# SPECC1, Sperm antigen with calponin homology and coiled-coil domains 1, Macaca fascicularis

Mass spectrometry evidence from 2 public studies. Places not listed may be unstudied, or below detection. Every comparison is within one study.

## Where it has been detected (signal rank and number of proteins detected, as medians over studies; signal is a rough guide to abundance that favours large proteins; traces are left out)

cerebral cortex  #2600 of 5300 (1 study)
spinal cord  #2700 of 5200 (1 study)

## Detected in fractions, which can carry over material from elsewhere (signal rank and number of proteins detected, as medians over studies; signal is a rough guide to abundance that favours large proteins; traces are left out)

cerebral cortex, synaptosomes  #2100 of 7900 (1 study)